mRpL33, Large ribosomal subunit protein bL33m, Drosophila melanogaster

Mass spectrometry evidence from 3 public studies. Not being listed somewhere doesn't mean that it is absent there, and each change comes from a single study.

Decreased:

dissected guts of adult male Drosophila melanogaster | P. entomophila infection (16 h) vs uninfected | 2× (n=5)
dissected guts of adult female Drosophila melanogaster | P. entomophila infection (16 h) vs uninfected | 2.1× (n=5)
Drosophila melanogaster prepupae | Lsp2 knockdown vs control | 2× (n=6)

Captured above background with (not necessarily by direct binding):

oligo-dT polyA+ RNA pull-downs from Drosophila S2 cells | UV crosslinked vs non-crosslinked | 6.6× (n=3)
oligo-dT polyA+ RNA pull-downs from Drosophila S2 cells | formaldehyde crosslinked vs non-crosslinked | 4.8× (n=3)